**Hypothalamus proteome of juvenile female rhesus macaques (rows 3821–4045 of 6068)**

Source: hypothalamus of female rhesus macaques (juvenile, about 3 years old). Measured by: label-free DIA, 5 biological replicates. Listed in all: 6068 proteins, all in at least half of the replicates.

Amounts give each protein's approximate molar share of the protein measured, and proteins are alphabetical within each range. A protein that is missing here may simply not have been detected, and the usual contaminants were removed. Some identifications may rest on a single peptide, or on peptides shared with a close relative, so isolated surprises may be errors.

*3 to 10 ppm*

| id | accession | name |
| --- | --- | --- |
| A0A1D5Q0A6 | A0A1D5Q0A6 |  |
| A0A1D5Q1R4 | A0A1D5Q1R4 |  |
| A0A1D5Q547 | A0A1D5Q547 |  |
| A0A1D5Q6T1 | A0A1D5Q6T1 |  |
| A0A1D5Q766 | A0A1D5Q766 |  |
| A0A1D5Q7F5 | A0A1D5Q7F5 |  |
| A0A1D5Q7W8 | A0A1D5Q7W8 |  |
| A0A1D5Q875 | A0A1D5Q875 |  |
| A0A1D5Q8S1 | A0A1D5Q8S1 |  |
| A0A1D5Q9D7 | A0A1D5Q9D7 |  |
| A0A1D5Q9E7 | A0A1D5Q9E7 |  |
| A0A1D5Q9Y4 | A0A1D5Q9Y4 | Uncharacterized protein |
| A0A1D5QBE1 | A0A1D5QBE1 |  |
| A0A1D5QD14 | A0A1D5QD14 |  |
| A0A1D5QGK1 | A0A1D5QGK1 |  |
| A0A1D5QIE6 | A0A1D5QIE6 |  |
| A0A1D5QJU5 | A0A1D5QJU5 |  |
| A0A1D5QLH8 | A0A1D5QLH8 |  |
| A0A1D5QLH9 | A0A1D5QLH9 |  |
| A0A1D5QSX5 | A0A1D5QSX5 |  |
| A0A1D5QY08 | A0A1D5QY08 |  |
| A0A1D5QZU9 | A0A1D5QZU9 |  |
| A0A1D5QZV7 | A0A1D5QZV7 |  |
| A0A1D5R2J6 | A0A1D5R2J6 |  |
| A0A1D5R2J8 | A0A1D5R2J8 |  |
| A0A1D5R394 | A0A1D5R394 | Large ribosomal subunit protein bL27m |
| A0A1D5R5K9 | A0A1D5R5K9 |  |
| A0A1D5R5S1 | A0A1D5R5S1 |  |
| A0A1D5R6B2 | A0A1D5R6B2 |  |
| A0A1D5RE61 | A0A1D5RE61 |  |
| A0A1D5RHY7 | A0A1D5RHY7 |  |
| A0A1D5RIV1 | A0A1D5RIV1 |  |
| A0A1D5RK01 | A0A1D5RK01 |  |
| ABCA8 | A0A1D5QKQ4 | ATP binding cassette subfamily A member 8 |
| ABCG2 | F7F1T2 | Broad substrate specificity ATP-binding cassette transporter ABCG2 |
| ACHE | H9F8A9 | Carboxylic ester hydrolase |
| ACOT11 | A0A1D5Q0H6 | Acyl-CoA thioesterase 11 |
| ACTN2 | F6VRJ5 | F-actin cross-linking protein |
| AKT1S1 | F6PK02 | AKT1 substrate 1 |
| ALYREF | A0A1D5Q4N1 | Aly/REF export factor |
| ARHGAP39 | H9G054 | Rho GTPase-activating protein 39 |
| ARMCX3 | F6RKR8 | Armadillo repeat-containing X-linked protein 3 |
| ARMH3 | H9EQ89 | UPF0668 protein C10orf76 |
| ARMT1 | F7H620 | Sugar phosphate phosphatase |
| ASAP1 | A0A1D5Q4B3 | ArfGAP with SH3 domain, ankyrin repeat and PH domain 1 |
| ASMTL | H9G169 | N-acetylserotonin O-methyltransferase-like protein isoform 1 |
| ATPAF2 | H9YWY9 | ATP synthase mitochondrial F1 complex assembly factor 2 |
| C12orf5 | H9FXG5 | Fructose-2,6-bisphosphatase TIGAR |
| C7orf28B | H9FVN6 | Vacuolar fusion protein CCZ1 homolog-like |
| CAMSAP1 | H9F549 | Calmodulin-regulated spectrin-associated protein 1 |
| CBLN1 | F6Z8Z1 | Cerebellin 1 |
| CCDC25 | F7FV07 | Coiled-coil domain-containing protein 25 |
| CD2BP2 | F7EIB6 | CD2 cytoplasmic tail binding protein 2 |
| CD63 | F6XET9 | Tetraspanin |
| CDH11 | F7GFF0 | Cadherin 11 |
| CDS1 | G7MSW6 | Phosphatidate cytidylyltransferase |
| CFD | F6YBP7 | Complement factor D |
| CFDP1 | A0A1D5QYZ3 | Craniofacial development protein 1 |
| CHN2 | A0A1D5QMR4 | Chimaerin |
| CLCN6 | A0A1D5R908 | Chloride channel protein |
| CLGN | F6ZBR0 | Calmegin |
| CLVS2 | F7EDV5 | Clavesin-2 |
| COG5 | F6Q4U6 | Conserved oligomeric Golgi complex subunit 5 |
| CSNK1G3 | F7H415 | non-specific serine/threonine protein kinase |
| CTNNBL1 | F7HE23 | Beta-catenin-like protein 1 |
| CYP27A1 | F7HD06 | Cytochrome P450 family 27 subfamily A member 1 |
| DCAF8 | F7DQC9 | Peroxisomal biogenesis factor 19 |
| DHRS13 | F7F6Q3 | Dehydrogenase/reductase SDR family member 13 |
| DNM1 | A0A1D5QVJ4 | Dynamin-1 |
| DOCK9 | A0A1D5QZI6 | Dedicator of cytokinesis 9 |
| DTD2 | F6VY10 | D-aminoacyl-tRNA deacylase 2 |
| EGK_02132 | G7MFQ4 | Translin-associated protein X |
| EGK_02467 | G7N4Z5 | Ubiquinol-cytochrome c chaperone domain-containing protein |
| EGK_03995 | G7N7T7 | Rabenosyn, RAB effector |
| EGK_04328 | G7N6A1 | Translation initiation factor eIF2B subunit alpha |
| EGK_06651 | G7NE94 | Arf-GAP with Rho-GAP domain, ANK repeat and PH domain-containing protein 1 |
| EGK_06721 | G7NEF7 | Teneurin-4 |
| EGK_08801 | G7NIX6 | RUN domain-containing protein |
| EGK_10274 | G7NMP3 | Epidermal growth factor receptor substrate 15-like 1 |
| EGK_11654 | G7MIP0 | Transmembrane prolyl 4-hydroxylase |
| EGK_11745 | G7MIW9 | Anoctamin |
| EGK_15226 | G7MQ20 | Synaptojanin-2 |
| EGK_17669 | G7MY64 | Semaphorin-7A |
| EGK_18007 | G7MX27 | GTP-binding protein REM 2 |
| EGK_19734 | G7N264 | Small ribosomal subunit protein bS16m |
| EGLN1 | I2CX88 | hypoxia-inducible factor-proline dioxygenase |
| EIF3M | G7NDN3 | Eukaryotic translation initiation factor 3 subunit M |
| EIF4G3 | A0A1D5QF97 | Eukaryotic translation initiation factor 4 gamma 3 |
| EMC4 | F7EP33 | ER membrane protein complex subunit 4 |
| EPHA4 | G7N911 | receptor protein-tyrosine kinase |
| ERBIN | F7CEZ1 | Erbin |
| EWSR1 | F7FHZ4 | RNA-binding protein EWS |
| EXOC3L4 | F6R3R0 | Exocyst complex component 3-like protein 4 |
| F6Q1W7 | F6Q1W7 |  |
| F6SI36 | F6SI36 |  |
| F6U188 | F6U188 |  |
| F6UW16 | F6UW16 |  |
| F6VTE1 | F6VTE1 |  |
| F6WB73 | F6WB73 |  |
| F6WIE8 | F6WIE8 |  |
| F6YS32 | F6YS32 |  |
| F6ZF58 | F6ZF58 |  |
| F7A9S3 | F7A9S3 |  |
| F7AGN0 | F7AGN0 |  |
| F7BR59 | F7BR59 |  |
| F7BTC4 | F7BTC4 |  |
| F7D7T3 | F7D7T3 |  |
| F7DTM2 | F7DTM2 |  |
| F7F0H8 | F7F0H8 |  |
| F7GKC7 | F7GKC7 |  |
| F7GVF3 | F7GVF3 |  |
| F7GZW2 | F7GZW2 |  |
| F7H5T4 | F7H5T4 |  |
| F7HTW4 | F7HTW4 |  |
| FAIM2 | F6W758 | Protein lifeguard 2 |
| FAM120B | A0A1D5QFK4 | Constitutive coactivator of peroxisome proliferator-activated receptor gamma |
| FBLL1 | F7ED78 | Fibrillarin like 1 |
| FKBP1B | F7EP21 | peptidylprolyl isomerase |
| FMR1 | F7AGG4 | Fragile X messenger ribonucleoprotein 1 |
| FN1 | H9YY12 | Fibronectin |
| FRZB | F7BWZ1 | Secreted frizzled-related protein 3 |
| GABRA2 | A0A1D5Q6W6 | Gamma-aminobutyric acid receptor subunit alpha-2 |
| GHITM | F6YLT5 | Growth hormone-inducible transmembrane protein |
| GPC5 | F6WEN9 | Glypican 5 |
| GPSM1 | A0A1D5Q9V3 | G-protein-signaling modulator 1 |
| GRN | F7HAN1 | Progranulin |
| H9YVE1 | H9YVE1 |  |
| HABP4 | H9F4W1 | Intracellular hyaluronan-binding protein 4 |
| HACE1 | F7GTN4 | E3 ubiquitin-protein ligase HACE1 |
| HAGHL | F7HDS9 | Hydroxyacylglutathione hydrolase like |
| HECTD3 | F7HR90 | E3 ubiquitin-protein ligase HECTD3 |
| HIKESHI | F7F804 | Protein Hikeshi |
| HIP1R | F6VW84 | Huntingtin-interacting protein 1-related protein |
| HSPA14 | F7GYX0 | Heat shock 70 kDa protein 14 |
| KCND3 | F7GH76 | Potassium voltage-gated channel subfamily D member 3 |
| KHDRBS3 | H9FNW1 | KH RNA binding domain containing, signal transduction associated 3 |
| KIFBP | G7N2A9 | KIF-binding protein |
| LBR | F7EBC6 | Delta(14)-sterol reductase LBR |
| LGALS3 | F7ETJ8 | Galectin |
| LOC114674453 | F7G5J0 | AAA+ ATPase domain-containing protein |
| LOC695047 | A0A1D5QLY4 | Regulator of solute carriers 1 |
| LOC714001 | F6TWY4 | Histone H2B |
| LRFN4 | F6WDV7 | Leucine-rich repeat and fibronectin type-III domain-containing protein 4 |
| LYRM9 | A0A1D5R635 | LYR motif containing 9 |
| Mamu-A1 | A0A1G4P113 | MHC class I protein |
| MDN1 | A0A1D5RFT0 | Midasin |
| MEGF8 | A0A1D5Q4R5 | Multiple epidermal growth factor-like domains protein 8 |
| MINDY1 | A0A1D5RHP1 | Ubiquitin carboxyl-terminal hydrolase |
| MINDY3 | F7GVK3 | Ubiquitin carboxyl-terminal hydrolase MINDY |
| MRPL1 | F6UB30 | Large ribosomal subunit protein uL1m |
| MRPL10 | F7DIB5 | Large ribosomal subunit protein uL10m |
| MRPL34 | F6YJR8 | Large ribosomal subunit protein bL34m |
| MRPS27 | A0A1D5R0Z4 | Small ribosomal subunit protein mS27 |
| MYCBP | A0A1D5QVN5 | MYC binding protein |
| MYO1C | H9Z082 | Unconventional myosin-Ic |
| NACAD | A0A1D5QZG9 | NAC alpha domain containing |
| NAPEPLD | F6YX59 | N-acyl-phosphatidylethanolamine-hydrolyzing phospholipase D |
| NDUFAF6 | F6Q7G4 | NADH dehydrogenase (ubiquinone) complex I, assembly factor 6 |
| NES | A0A1D5Q2E6 | Nestin |
| NGB | H9ETU8 | Neuroglobin |
| NOP58 | A0A1D5Q1C2 | Nucleolar protein 58 |
| NPTX2 | F7H281 | Neuronal pentraxin 2 |
| NRN1 | A0A1D5QRG7 | Neuritin 1 |
| NRSN1 | F6UVQ1 | Neurensin-1 |
| NUDT15 | I0FT36 | Nucleotide triphosphate diphosphatase NUDT15 |
| PCSK2 | A0A1D5QBH3 | Neuroendocrine convertase 2 |
| PELO | F7GLR6 | Protein pelota homolog |
| PEX5 | F6YWE9 | Peroxisomal targeting signal 1 receptor |
| PHACTR2 | F7GEF5 | Phosphatase and actin regulator |
| PICALM | F7B1V4 | Phosphatidylinositol-binding clathrin assembly protein |
| PIGS | F6V7D0 | Phosphatidylinositol glycan anchor biosynthesis class S |
| PIP4K2C | F6R9Q5 | Phosphatidylinositol 5-phosphate 4-kinase type-2 gamma |
| PIP4P2 | F7AAJ6 | Phosphatidylinositol-4,5-bisphosphate 4-phosphatase |
| PLCB4 | A0A1D5R3H9 | 1-phosphatidylinositol 4,5-bisphosphate phosphodiesterase |
| PLPPR3 | F7GER3 | Phospholipid phosphatase-related protein type 3 |
| PLPPR4 | F7HG58 | Phospholipid phosphatase-related protein type 4 |
| PPP6R3 | A0A1D5QT84 | Protein phosphatase 6 regulatory subunit 3 |
| PRKAG2 | A0A1D5R5V9 | Protein kinase AMP-activated non-catalytic subunit gamma 2 |
| PRPF38A | H9EQH0 | Pre-mRNA-splicing factor 38A |
| PRPF8 | G7NHM1 | Pre-mRNA-processing-splicing factor 8 |
| RABL3 | F7GV36 | Rab-like protein 3 |
| RAD54L2 | A0A1D5Q8I1 | Helicase ARIP4 |
| RILPL1 | H9FU00 | RILP-like protein 1 |
| RPS6KA1 | A0A1D5QBJ3 | non-specific serine/threonine protein kinase |
| RRBP1 | F6TEB4 | Ribosome-binding protein 1 |
| S100A11 | F7GN53 | Protein S100 |
| SAMHD1 | G7N4W9 | Deoxynucleoside triphosphate triphosphohydrolase SAMHD1 |
| SCGN | F7HSJ7 | Secretagogin |
| SCYL2 | F7HDE5 | SCY1-like protein 2 |
| SEC24B | A0A1D5QK29 | SEC24 homolog B, COPII coat complex component |
| SERINC3 | F6S622 | Serine incorporator 3 |
| SHISA9 | F6SYT7 | Shisa family member 9 |
| SKIC2 | A0A1D5Q9D5 | Superkiller complex protein 2 |
| SLC23A2 | H9EQ33 | Solute carrier family 23 member 2 |
| SLC25A14 | A0A1D5Q7E4 | Brain mitochondrial carrier protein 1 isoform UCP5L |
| SLMAP | A0A1D5QJW0 | Sarcolemmal membrane-associated protein |
| SMC1A | G7NRH2 | Structural maintenance of chromosomes protein |
| SNX13 | F6T563 | Sorting nexin-13 |
| SOS1 | H9F1T6 | Son of sevenless homolog 1 |
| SPATA20 | F7H9L9 | Spermatogenesis-associated protein 20 |
| SPINT2 | F6UFK3 | Kunitz-type protease inhibitor 2 |
| SPTB | A0A1D5Q6B2 | Spectrin beta chain |
| SSRP1 | F7E0V3 | FACT complex subunit SSRP1 |
| STARD7 | F7DID6 | StAR-related lipid transfer protein 7, mitochondrial |
| TAMM41 | A0A1D5Q3J2 | Phosphatidate cytidylyltransferase, mitochondrial |
| TBC1D15 | A0A1D5QL52 | TBC1 domain family member 15 |
| TBC1D9B | F6VDB3 | TBC1 domain family member 9B |
| TBK1 | F7DBZ3 | Serine/threonine-protein kinase TBK1 |
| TECPR2 | A0A1D5QL40 | Tectonin beta-propeller repeat containing 2 |
| TMEM181 | F6QZU5 | Transmembrane protein 181 |
| TMEM59L | F6R206 | Transmembrane protein 59 like |
| TMEM63B | F6QJC2 | Transmembrane protein 63B |
| TMEM63C | G7MYW2 | Transmembrane protein 63C |
| TRAPPC11 | H9FY54 | Trafficking protein particle complex subunit 11 |
| TRIM36 | A0A1D5QZ67 | Tripartite motif-containing protein 5 |
| TTLL12 | H9F929 | Tubulin--tyrosine ligase-like protein 12 |
| TUSC3 | F6Q3S0 | Tumor suppressor candidate 3 |
| UBAP2L | F7GRU6 | Ubiquitin associated protein 2 like |
| UBE2Q1 | F7CQS7 | E2 ubiquitin-conjugating enzyme |
| UCHL3 | F7ETM9 | Ubiquitin carboxyl-terminal hydrolase |
| USP15 | F6QY64 | Ubiquitin carboxyl-terminal hydrolase |
| XKR4 | F6S0I2 | XK-related protein |
| YOD1 | F6XIA9 | Ubiquitin thioesterase OTU |
| ZCCHC12 | F6WUH8 | Zinc finger CCHC domain-containing protein 12 |
| ZNRD2 | F7GZ32 | Sjoegren syndrome/scleroderma autoantigen 1 |